**Drosophila melanogaster Translocon-associated protein subunit delta (Tapdelta)**

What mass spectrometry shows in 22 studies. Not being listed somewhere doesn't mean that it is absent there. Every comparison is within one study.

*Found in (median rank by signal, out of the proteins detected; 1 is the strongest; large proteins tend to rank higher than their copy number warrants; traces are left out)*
prepupa [rank 180 of 6900 (1 study)]
larva [rank 180 of 5100 (2 studies, 120 to 250)]
S2 cells (Drosophila melanogaster with Cricket paralysis virus) [rank 68 of 150 (1 study)]
male accessory gland [rank 260 of 1500 (1 study)]
midgut [rank 320 of 1400 (3 studies, 230 to 440)]
embryo [rank 390 of 1600 (1 study)]
S2R+ cells [rank 650 of 4200 (1 study)]
flight muscle [rank 500 of 2200 (1 study)]
whole body [rank 700 of 3100 (3 studies, 660 to 1200)]
female reproductive tract [rank 620 of 1700 (1 study)]
trachea [rank 470 of 700 (1 study)]
head [rank 1500 of 5300 (3 studies, 1400 to 1800)]
testis [rank 2000 of 5700 (1 study)]

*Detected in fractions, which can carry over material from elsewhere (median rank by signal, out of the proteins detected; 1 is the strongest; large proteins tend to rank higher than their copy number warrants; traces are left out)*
L2-4 cells, membranes [rank 84 of 3900 (1 study)]
L2-4 cells, final pellet [rank 85 of 3300 (1 study)]
L2-4 cells, soluble nuclear extract [rank 97 of 3800 (1 study)]
L2-4 cells, chromatin [rank 120 of 3400 (1 study)]
embryo, nucleus [rank 130 of 3600 (1 study)]
Kc167 cells, nucleus [rank 200 of 3600 (1 study)]
S2 cells, lipid droplets [rank 230 of 4100 (1 study)]
L2-4 cells, cytoplasm [rank 360 of 3300 (1 study)]

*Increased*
salm knockdown vs wild type [indirect flight muscles of adult Drosophila melanogaster]: 2.4x (n=2)

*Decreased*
POLγ exonuclease-deficient mtDNA mutator vs tamas wild-type control [fat body of third instar Drosophila melanogaster larvae]: 1.8x (n=4)
POLγ exonuclease-deficient mtDNA mutator vs tamas wild-type control [whole third instar Drosophila melanogaster larvae]: 1.6x (n=4)

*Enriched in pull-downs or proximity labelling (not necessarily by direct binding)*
Golgi Mgat2-TurboID vs cytosolic V5-TurboID labeling [NeutrAvidin pull-downs of biotinylated proteins from fat body of Drosophila melanogaster larvae 6 h after wing imaginal disc ablation]: 2.3x (n=3)
ER BirA*G3-ER vs cytosolic V5-TurboID labeling [NeutrAvidin pull-downs of biotinylated proteins from fat body of Drosophila melanogaster larvae 6 h after wing imaginal disc ablation]: 2.5x (n=3)
Golgi Mgat2-TurboID vs cytosolic V5-TurboID labeling [NeutrAvidin pull-downs of biotinylated proteins from fat body of Drosophila melanogaster larvae 0 h after wing imaginal disc ablation]: 2.7x (n=3)
ER BirA*G3-ER vs cytosolic V5-TurboID labeling [NeutrAvidin pull-downs of biotinylated proteins from fat body of Drosophila melanogaster larvae 0 h after wing imaginal disc ablation]: 2.9x (n=3)
Golgi Mgat2-TurboID vs lacZ without TurboID [NeutrAvidin pull-downs of biotinylated proteins from fat body of non-ablated Drosophila melanogaster larvae, sampled at the 6 h time point]: 2.2x (n=3)

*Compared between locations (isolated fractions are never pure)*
jump muscle vs flight muscle [Drosophila melanogaster]: 1.7x higher (n=2)